== Xenopus laevis eif4enif1.L, Eukaryotic Translation initiation factor 4E transporter isoform X1 ==

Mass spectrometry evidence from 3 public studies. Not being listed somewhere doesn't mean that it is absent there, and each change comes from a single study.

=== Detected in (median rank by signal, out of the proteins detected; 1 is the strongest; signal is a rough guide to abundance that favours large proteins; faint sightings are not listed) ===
- oocytes [#3000 of 5100 (1 study)]

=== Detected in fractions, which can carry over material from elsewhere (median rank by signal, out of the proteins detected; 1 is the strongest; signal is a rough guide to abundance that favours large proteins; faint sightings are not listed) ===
- egg extract, sucrose gradient fraction [#240 of 2000 (1 study)]

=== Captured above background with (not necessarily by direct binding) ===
- Staufen antibody IP vs control IgG IP [immunoprecipitates from size-exclusion void fractions of formaldehyde-crosslinked stage II Xenopus laevis oocyte lysate]: 6.8× (n=4)